Title: groEL, Chaperonin GroEL in Francisella tularensis

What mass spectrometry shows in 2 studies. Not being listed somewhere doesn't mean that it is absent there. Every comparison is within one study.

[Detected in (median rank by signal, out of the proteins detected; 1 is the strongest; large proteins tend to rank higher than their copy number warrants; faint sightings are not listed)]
• cultured cells  #12 of 1300 (1 study)

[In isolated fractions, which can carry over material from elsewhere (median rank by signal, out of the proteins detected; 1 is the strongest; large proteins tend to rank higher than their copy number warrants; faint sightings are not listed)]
• cultured cells, membranes  #160 of 1100 (1 study)

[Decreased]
• lpxD1 null mutant vs wild type, both at 18 °C [membrane-enriched fraction of Francisella tularensis subsp. novicida U112 cultures]: 1.8-fold (n=3)